Mus musculus Nefm (Neurofilament medium polypeptide) [P08553]

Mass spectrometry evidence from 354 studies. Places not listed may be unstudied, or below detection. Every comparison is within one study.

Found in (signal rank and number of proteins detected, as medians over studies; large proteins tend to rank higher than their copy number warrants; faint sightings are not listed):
- sciatic nerve	no. 6 of 6400 (5 studies, 4 to 14)
- dorsal root ganglion	no. 13 of 7900 (3 studies, 5 to 17)
- spinal cord	no. 10 of 3300 (6 studies, 3 to 40)
- ventral tegmental area	no. 19 of 3200 (1 study)
- forebrain	no. 28 of 4700 (2 studies, 24 to 33)
- brainstem	no. 30 of 5000 (2 studies, 11 to 49)
- thalamus	no. 34 of 5200 (2 studies, 20 to 48)
- circle of Willis	no. 36 of 4000 (1 study)
- striatum	no. 40 of 4700 (11 studies, middle half 34 to 62)
- ventral mesencephalon	no. 27 of 1500 (1 study)
- brain	no. 60 of 4400 (46 studies, middle half 31 to 130)
- hippocampal CA pyramidal cell layer	no. 61 of 3800 (1 study)
- medial forebrain bundle	no. 47 of 1500 (1 study)
- caudate putamen	no. 48 of 1500 (1 study)
- frontal cortex	no. 84 of 4200 (3 studies, 66 to 630)
- motor cortex	no. 59 of 2100 (1 study)
- cerebral cortex	no. 86 of 4400 (16 studies, middle half 52 to 140)
- cerebellum	no. 83 of 3400 (13 studies, middle half 47 to 160)
- cortex	no. 74 of 2500 (5 studies, 30 to 2300)
- tail tendon	no. 74 of 2300 (1 study)
- hippocampus	no. 99 of 4100 (49 studies, middle half 61 to 170)
- flexor digitorum brevis muscle	no. 75 of 1700 (1 study)
- cochlea	no. 66 of 1300 (1 study)
- embryo head	no. 160 of 7400 (1 study)
- neuroblastoma tumor	no. 170 of 8200 (2 studies, 150 to 190)
- corpus callosum	no. 140 of 5100 (2 studies, 97 to 190)
- olfactory bulb	no. 120 of 3600 (3 studies, 71 to 380)
- Purkinje cells	no. 100 of 2600 (1 study)
- cultured hippocampal neurons	no. 140 of 4400 (1 study)
- hypothalamus	no. 130 of 3600 (8 studies, middle half 80 to 190)
- prefrontal cortex	no. 180 of 5600 (4 studies, 35 to 200)
- mixed forebrain culture	no. 140 of 3300 (1 study)
- midbrain	no. 180 of 5100 (1 study)
- nucleus accumbens	no. 110 of 1700 (4 studies, 92 to 710)
- muscle	no. 210 of 3500 (1 study)
- nucleus pulposus	no. 270 of 4300 (1 study)
- hippocampal slice culture	no. 180 of 1800 (1 study)
- brain interstitial fluid	no. 100 of 510 (1 study)
- MIN6 cells	no. 350 of 5600 (2 studies, 70 to 640)
- dorsal root ganglion macrophages	no. 210 of 1900 (1 study)
- dentate gyrus granule cell layer	no. 320 of 3700 (1 study)
- astrocytes	no. 430 of 6200 (1 study)
- diaphragm	no. 430 of 6100 (1 study)
- medial prefrontal cortex	no. 270 of 2400 (1 study)
- femur	no. 460 of 6200 (1 study)
- tendon	no. 350 of 3000 (2 studies, 110 to 590)
- cerebral microvessels	no. 340 of 2300 (1 study)
- mammary xenograft tumor (Homo sapiens with Mus musculus)	no. 660 of 8100 (1 study)
- NCU10K cells	no. 450 of 3600 (1 study)
- dentate gyrus	no. 520 of 3800 (2 studies, 390 to 640)
- ear dermis	no. 430 of 2000 (1 study)
- colon (Mus musculus with Citrobacter rodentium)	no. 690 of 4700 (1 study)
- hippocampal neurons	no. 920 of 8000 (1 study)
- subcutaneous white adipose tissue	no. 820 of 6100 (3 studies, 440 to 3000)
- quadriceps muscle	no. 590 of 3100 (3 studies, 540 to 960)
- extensor digitorum longus muscle	no. 620 of 3400 (2 studies, 270 to 970)
- cortical neurons (Mus musculus with West Nile virus)	no. 760 of 4800 (1 study)
- forepaw	no. 720 of 3500 (1 study)
- Th2 cells	no. 1100 of 7100 (1 study)
- subcutaneous adipose tissue	no. 1000 of 6200 (2 studies, 250 to 1800)
- hippocampal graft (Homo sapiens with Mus musculus)	no. 1200 of 7600 (1 study)
- gastrocnemius muscle	no. 760 of 3100 (6 studies, 100 to 1000)
- soleus muscle	no. 900 of 4200 (7 studies, 310 to 1900)
- NSC-34 cells	no. 1100 of 6300 (1 study)
- skeletal muscle	no. 960 of 3500 (14 studies, middle half 700 to 1600)
- neural retina	no. 1300 of 6200 (2 studies, 1100 to 1500)
- back skin dermis	no. 720 of 1900 (1 study)
- cerebrospinal fluid	no. 630 of 1500 (2 studies, 580 to 690)
- skeletal muscle endothelial cells	no. 480 of 810 (1 study)
- paw skin	no. 1400 of 6900 (2 studies, 1200 to 1700)
- neural progenitor cells	no. 850 of 2400 (1 study)
- thoracic aorta	no. 1300 of 4400 (2 studies, 420 to 2100)
- muscle-tendon junction	no. 1200 of 3400 (1 study)
- cortical neurons	no. 1600 of 5200 (8 studies, middle half 940 to 2200)
- embryonic cerebral cortex	no. 1800 of 6200 (2 studies)
- skin	no. 1200 of 2600 (4 studies, 970 to 4100)
- microglia	no. 1900 of 6300 (7 studies, 930 to 4900)
- triceps brachii muscle	no. 1100 of 2000 (1 study)
- retina	no. 1400 of 3100 (13 studies, middle half 820 to 1400)
- back skin	no. 1600 of 3600 (1 study)
- cortico-hippocampal neurons	no. 1700 of 3800 (1 study)
- forebrain excitatory neurons	no. 1900 of 4700 (1 study)
- tibialis anterior muscle	no. 1300 of 2400 (2 studies, 1200 to 1500)
- primary neurons	no. 2700 of 9200 (1 study)
- adipose tissue	no. 2400 of 6500 (1 study)
- right atrium	no. 2300 of 5500 (2 studies, 1000 to 3700)
- spermatogonia	no. 2500 of 5900 (2 studies, 2000 to 2900)
- C2C12 cells	no. 2500 of 6100 (2 studies, 2400 to 2700)
- brown adipose tissue	no. 2200 of 4700 (7 studies, 300 to 2900)
- round spermatids	no. 2700 of 7000 (1 study)
- thymus	no. 2900 of 7900 (2 studies, 450 to 5400)
- cortical GFP-negative cells	no. 1900 of 3200 (1 study)
- epididymal white adipose tissue	no. 2400 of 4800 (1 study)
- primary myoblasts	no. 2700 of 6000 (1 study)
- large intestine	no. 3000 of 7300 (1 study)
- embryonic stem cells	no. 2900 of 6800 (5 studies, 1800 to 4300)
- cortical astrocytes	no. 3000 of 6500 (1 study)
- muscle stem cells	no. 3100 of 6900 (1 study)
- brain endothelial cells	no. 2900 of 5800 (2 studies, 2600 to 3300)
- stomach	no. 3600 of 7700 (2 studies, 3100 to 4100)
- spinal cord macrophages	no. 3800 of 8400 (1 study)
- head	no. 3200 of 5800 (1 study)
- colon	no. 3700 of 7500 (3 studies, 2200 to 5500)
- lung	no. 3400 of 6300 (3 studies, 2400 to 5000)
- heart left ventricle	no. 3200 of 5100 (1 study)
- LLC cells	no. 3500 of 5500 (1 study)
- cardiomyocytes	no. 3500 of 5500 (1 study)
- spermatocytes	no. 4000 of 7000 (1 study)

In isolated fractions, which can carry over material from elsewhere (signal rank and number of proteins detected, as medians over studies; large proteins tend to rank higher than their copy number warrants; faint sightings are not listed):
- brain, RNA-bound proteins (XRNAX)	no. 1 of 670 (1 study)
- spinal cord, insoluble fraction	no. 3 of 3800 (1 study)
- hippocampus, synaptic membranes	no. 17 of 2900 (1 study)
- cerebellum, synaptic membranes	no. 27 of 3000 (1 study)
- brain and spinal cord, myelin	no. 50 of 4400 (1 study)
- cerebral cortex, synaptic membranes	no. 27 of 1100 (1 study)
- sciatic nerve, myelin	no. 27 of 1000 (1 study)
- brain, synaptoneurosomes	no. 56 of 4300 (1 study)
- brain, membranes	no. 56 of 3900 (3 studies, 42 to 92)
- cerebral cortex, synaptoneurosomes	no. 67 of 5500 (2 studies, 56 to 78)
- tail tendon, soluble fraction	no. 57 of 2600 (1 study)
- prostate dorsolateral lobe, extracellular matrix	no. 47 of 1200 (1 study)
- brain, pericentric heterochromatin	no. 76 of 2800 (1 study)
- hippocampus, plaque penumbra 2	no. 33 of 440 (1 study)
- forebrain, integral membranes	no. 76 of 1900 (1 study)
- hippocampus, plaque penumbra 1	no. 33 of 360 (1 study)
- cerebral cortex, synaptosomes	no. 160 of 6400 (2 studies, 130 to 180)
- prefrontal cortex, synaptic membranes	no. 120 of 3100 (1 study)
- inferior colliculus, synaptosome-enriched P2 fraction	no. 180 of 4700 (1 study)
- brain, myelin	no. 67 of 640 (5 studies, 22 to 170)
- tail tendon, high salt/SDS extract	no. 90 of 1100 (1 study)
- striatum, synaptosomes	no. 180 of 4300 (2 studies, 140 to 220)
- brain, nucleus	no. 160 of 3100 (1 study)
- brain, synaptosomes	no. 130 of 1800 (1 study)
- synaptosomes	no. 160 of 2300 (2 studies, 140 to 180)
- brain, ribosomes	no. 62 of 340 (1 study)
- cerebral cortex, cytosol	no. 320 of 8200 (1 study)
- hippocampus, senile plaques	no. 59 of 250 (1 study)
- brain, synaptic vesicles	no. 210 of 3100 (1 study)
- striatum synaptosomes, synaptosomes	no. 240 of 2500 (1 study)
- hippocampus, FACS-sorted mossy fiber synaptosomes	no. 240 of 2400 (1 study)
- C2C12 cells, nucleus	no. 370 of 5800 (1 study)
- forebrain excitatory neurons, nucleus	no. 230 of 2100 (1 study)
- hippocampus, cytosol	no. 430 of 7800 (1 study)
- triceps brachii muscle, soluble fraction	no. 140 of 720 (1 study)
- hippocampus, synaptosomes	no. 320 of 3900 (6 studies, 160 to 450)
- cortical neuron neurites, neurites	no. 360 of 4500 (1 study)
- striatum, crude synaptosomes	no. 160 of 830 (1 study)
- brain, amyloid plaques	no. 140 of 610 (1 study)
- hippocampus, P2 membrane fraction	no. 360 of 2900 (1 study)
- striatum, synaptic membranes	no. 360 of 2700 (2 studies, 180 to 540)
- brain, peptide fraction (molecular weight cut-off filtrate)	no. 190 of 630 (1 study)
- cerebral cortex, synaptic fraction	no. 340 of 1700 (1 study)
- hippocampus, soluble fraction	no. 330 of 1500 (1 study)
- MIN6 cells, culture medium	no. 280 of 1100 (1 study)
- neocortex, polysomes	no. 380 of 2000 (1 study)
- gastrocnemius muscle, soluble fraction	no. 590 of 4300 (1 study)
- pancreas, soluble fraction	no. 580 of 4000 (1 study)
- frontal cortex, synaptosomes	no. 640 of 3100 (1 study)
- cortical neuron soma, soma	no. 940 of 5800 (1 study)
- brain, mitochondria	no. 820 of 3100 (1 study)

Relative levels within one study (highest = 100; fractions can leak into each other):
- cerebellum 100, telencephalon 70, skeletal muscle 40, spleen 35, down to liver 21
- brain 100, kidney 9, liver 9
- microglia 100, BV-2 cells 3
- brain 100, liver 8, kidney 8
- brain 100, subcutaneous white adipose tissue 24, skeletal muscle 9, large intestine 2, down to small intestine 1
- sciatic nerve 100, dorsal spinal cord 53, dorsal root ganglion 44, paw skin 2
- tectum 100, striatum 95, septum 72, cerebellum 64, down to olfactory bulb 35

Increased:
- whole aorta of Srf-floxed mice treated with tamoxifen | smooth muscle Srf knockout vs Cre-negative control | 2.2-fold (n=6)
- cortex and hippocampus of mouse brain | Lamp2a knockout vs wild type | 1.6-fold (n=3)
- brain of C57BL/6J mice | 4 weeks vs 1 week of age | 4-fold (n=9)
- C2C12 mouse myotubes | T-cadherin siRNA vs control siRNA | 1.9-fold (n=4)
- cerebrospinal fluid of old mice | APPPS1 transgenic vs non-transgenic | 12-fold (n=8)
- cerebrospinal fluid of mice | A30P alpha-synuclein transgenic vs wild type, at 18 months of age | 1000-fold (n=6)
- cerebrospinal fluid of mice | 18 months vs 3 months of age, A30P transgenic | 1100-fold (n=6)
- mouse embryonic stem cells (E14TG2a) differentiated towards epiblast-like cells | 6 h of epiblast-like cell induction vs untreated | 3-fold (n=4)
- mouse E14Tg2a embryonic stem cells | 2iL to serum/LIF for 1 day vs 2iL | 15-fold (n=3)
- mouse embryonic stem cell-derived gastruloids | 96 h vs 0 h | quantified only in 96 h (n=3)
- neocortex lysate of CD-1 mice | E15.5 vs E14 | 18-fold (n=3)
- pancreas of mice | cerulein-induced acute pancreatitis vs sham | 2.2-fold (n=6)
- sciatic nerve of C57BL/6J mice | 14-week-old vs 4-week-old females | 1.7-fold (n=3)
- skeletal muscle of C57BL/6N mice | CAG-TFAM overexpression vs control | 4.2-fold (n=4)
- back skin of mice | old vs young | 2-fold (n=4)
- superior mesenteric artery of 14-week-old mice | smooth muscle-specific LRP1 knockout vs wild type | 5.8-fold (n=4)

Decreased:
- crude synaptic vesicle fraction from brains of mice | 3 months vs 1 month old, wild type | 2-fold (n=3)
- C2C12 mouse myoblast cells | Zbed6 knockout vs wild type | 8.7-fold
- C2C12 mouse myoblast cell lysates | Igf2 GGCT motif deletion vs wild type | 5.2-fold
- cerebral cortex of E18.5 mouse embryos with floxed Cap1 alleles | CAP1 knockout (Nestin-Cre) vs wild type | 2.6-fold (n=4)
- cerebrospinal fluid of 21.5-month-old APPPS1 mice | BACE1 inhibitor vs control diet, in APPPS1 mice | 5-fold (n=8)
- cortex of E15.5 mouse embryos | Yamanaka factor induction (i4F-NES) vs control | 3.8-fold (n=4)
- mouse embryonic stem cells (E14TG2a) differentiated towards epiblast-like cells | 48 h of epiblast-like cell induction vs untreated | 1.9-fold (n=4)
- mouse embryonic stem cells (E14TG2a) differentiated towards epiblast-like cells | 72 h of epiblast-like cell induction vs untreated | 2.4-fold (n=4)
- mouse E14Tg2a embryonic stem cells | serum/LIF steady state vs 2iL ground state | quantified only in 2iL ground state (n=3)
- mouse E14Tg2a embryonic stem cells | epiblast-like stem cells (72 h) vs 2iL ground state | quantified only in 2iL ground state (n=3)
- mouse E14Tg2a embryonic stem cells | 2iL to serum/LIF for 3 days vs 2iL | 1.9-fold (n=3)
- mouse E14Tg2a embryonic stem cells | 2iL to serum/LIF for 7 days vs 2iL | quantified only in 2iL ground state (n=3)
- primary myoblasts isolated from mouse gastrocnemius muscle and expanded in culture | ERK inhibitor (24 h) vs DMSO | quantified only in DMSO control (n=3)
- right ventricle of adult mice | high-fat diet, L-NAME and chronic hypoxia vs standard chow diet | 1.7-fold (n=4)
- right ventricle of adult mice | chronic hypoxia vs standard chow diet (normoxia) | 2-fold (n=4)
- sciatic nerve of 4-week-old male mice | spared nerve injury vs sham surgery, 14 days after | 1.6-fold (n=6)
- sciatic nerve tissue of adult mice | low-pain neuromas vs uninjured intact nerves | 1.4-fold (n=6)
- sciatic nerve tissue of adult mice | high-pain neuromas vs uninjured intact nerves | 1.4-fold (n=6)
- skin of mice | skin incision vs sham | 1.8-fold (n=3)
- in vitro cultured undifferentiated spermatogonia from mouse testis | retinoic acid (36 h) vs untreated | 1.4-fold (n=3)
- striatum of mice | R6/2 vs non-carrier, both with astrocyte-targeted ZFP | 2.3-fold (n=3)

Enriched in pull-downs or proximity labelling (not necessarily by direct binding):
- beta-TC3 mouse pancreatic beta cells | SMNDC1 pull-down vs control pull-down | quantified only in SMNDC1 IP (n=2)
- brain tissue of wild-type and R6/2 Huntington's disease model mice, co-immunoprecipitation | anti-RBM5 rabbit antibody pull-down vs no-antibody control, wild type | 4.5-fold (n=4)
- pull-downs with anti-gephyrin or control binders from cortex and hippocampus lysates of adult C57BL/6J mice vs pull-downs with control IgG from cortex and hippocampus lysates of adult C57BL/6J mice | anti-gephyrin antibody 3B11 pull-down vs control IgG pull-down | 2-fold (n=3, technical repeats)
- pull-downs with anti-gephyrin or control binders from cortex and hippocampus lysates of adult C57BL/6J mice | anti-gephyrin DARPin-hFc 27F3 pull-down vs control DARPin E3_5-hFc pull-down | 2.6-fold (n=3, technical repeats)
- pull-downs with anti-gephyrin or control binders from cortex and hippocampus lysates of adult C57BL/6J mice | anti-gephyrin DARPin-hFc 27G2 pull-down vs control DARPin E3_5-hFc pull-down | 3.4-fold (n=3, technical repeats)
- anti-14-3-3θ pull-downs from cortex of 3-month-old mice vs rabbit IgG control pull-downs from cortex of 3-month-old mice | anti-14-3-3θ pull-down vs rabbit IgG pull-down in Cre control mice | 15-fold (n=12)
- co-immunoprecipitates from cultured mouse hippocampal neurons (DIV 20) | alpha-adducin pull-down vs control IgG | quantified only in adducin bait (n=2)
- streptavidin pull-downs from plantar paw skin of adult mice fed biotin water | Advillin-Cre TurboID vs Cre-negative control, both given biotin water | 13-fold (n=9)
- anti-DDX41 or IgG immunoprecipitates from mouse retina | anti-DDX41 pull-down from wild-type vs IgG control pull-down | 4.6-fold (n=4)

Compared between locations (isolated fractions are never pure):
- Mus musculus | isolated brain endothelial cells vs full brain tissue | 360-fold lower (n=4)
- Mus musculus | dentate gyrus granule cells vs CA pyramidal cells | 3.3-fold lower (n=2)
- Mus musculus | kidney vs brain | 11-fold lower (n=2)
- Mus musculus | kidney vs brain | 13-fold lower (n=2)
- Mus musculus | liver vs brain | 12-fold lower (n=2)

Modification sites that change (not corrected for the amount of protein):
- S12 and/or Y14 phosphorylation (P08553): ULK1/ULK2 double knockout mouse embryonic fibroblasts | HBSS starvation (1 h) vs fed DMEM, in ULK1-re-expressing cells | 1.9-fold lower (n=5)
- S44 phosphorylation (P08553): mouse embryonic stem cells (E14TG2a) differentiated towards epiblast-like cells | 24 h of epiblast-like cell induction vs untreated | 3.5-fold higher (n=4)
- S502 phosphorylation (P08553): mouse embryonic stem cells (E14TG2a) differentiated towards epiblast-like cells | 6 h of epiblast-like cell induction vs untreated | 7.5-fold higher (n=4)
- S605 phosphorylation (P08553): left brain hemisphere (without cerebellum) of male mice | K3 tauopathy model vs wild type, both vehicle-treated | 1.4-fold lower (n=4)
- S605 phosphorylation (P08553): cortex of 4-6 week-old mice | TrkC D240A;D242A knock-in vs wild type | 1.4-fold higher (n=4)
- S605 phosphorylation (P08553): striatum of mice | low dose SKF vs vehicle | 2.5-fold higher (n=4)
- S610 phosphorylation (P08553): mouse embryonic stem cells (E14TG2a) differentiated towards epiblast-like cells | 6 h of epiblast-like cell induction vs untreated | 5.3-fold higher (n=4)
- S715+S723 phosphorylation (P08553): cortex of 4-6 week-old mice | TrkC D240A;D242A knock-in vs wild type | 1.5-fold lower (n=4)
- S723 phosphorylation (P08553): brain hemispheres of mice | K3 tauopathy transgenic vs wild type, both vehicle-treated | 1.4-fold lower (n=4)
- S723 phosphorylation (P08553): cortex of 4-6 week-old mice | TrkC D240A;D242A knock-in vs wild type | 1.6-fold lower (n=4)
- S808 phosphorylation (P08553): cortex of 4-6 week-old mice | TrkC D240A;D242A knock-in vs wild type | 1.4-fold higher (n=4)
- T565 phosphorylation (P08553): left brain hemisphere (without cerebellum) of male mice | K3 tauopathy model vs wild type, both vehicle-treated | 1.4-fold lower (n=4)